PGBD1 (PiggyBac transposable element-derived protein 1) in Homo sapiens

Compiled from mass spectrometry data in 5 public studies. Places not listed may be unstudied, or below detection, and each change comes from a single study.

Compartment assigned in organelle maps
high-density nucleosol, including ribosome	U251 cells

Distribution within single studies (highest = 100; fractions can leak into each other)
BE-13 cells 100, REH cells 70, P30-OHKUBO cells 56, MOLT-14 cells 53, down to CCRF-SB cells 22

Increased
day 7 of neuronal induction vs undifferentiated iPSCs, in human iPSC-derived cells carrying doxycycline-inducible NGN2, cultured feeder-free: 2-fold (n=3)
day 14 of neuronal induction vs undifferentiated iPSCs, in human iPSC-derived cells carrying doxycycline-inducible NGN2, cultured feeder-free: 1.8-fold (n=3)
day 7 of neuronal differentiation vs undifferentiated iPSCs, in human KOLF2.1J iPSCs differentiated into neurons in culture: 2.6-fold (n=5)
day 10 of neuronal differentiation vs undifferentiated iPSCs, in human KOLF2.1J iPSCs differentiated into neurons in culture: 2.3-fold (n=5)
day 14 of neuronal differentiation vs undifferentiated iPSCs, in human KOLF2.1J iPSCs differentiated into neurons in culture: 1.7-fold (n=5)
day 21 of neuronal differentiation vs undifferentiated iPSCs, in human KOLF2.1J iPSCs differentiated into neurons in culture: 2-fold (n=5)

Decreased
doxycycline-induced SPG7 E409Q vs uninduced (DMSO), in human HEK cells with inducible His-tagged SPG7: 1.9-fold (n=5)